**MEF2A Myocyte-specific enhancer factor 2A in Gallus gallus**

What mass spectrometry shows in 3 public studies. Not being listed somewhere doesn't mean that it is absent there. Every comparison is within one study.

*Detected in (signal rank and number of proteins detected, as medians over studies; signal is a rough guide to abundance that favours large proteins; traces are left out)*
bursa of Fabricius (Gallus gallus with Reticuloendotheliosis virus) [#3300 of 5600 (1 study)]
DT40 cells [#3800 of 6100 (1 study)]

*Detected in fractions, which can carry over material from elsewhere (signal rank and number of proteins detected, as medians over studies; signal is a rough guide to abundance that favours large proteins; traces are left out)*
DT40 cells, chromatin [#1400 of 5700 (1 study)]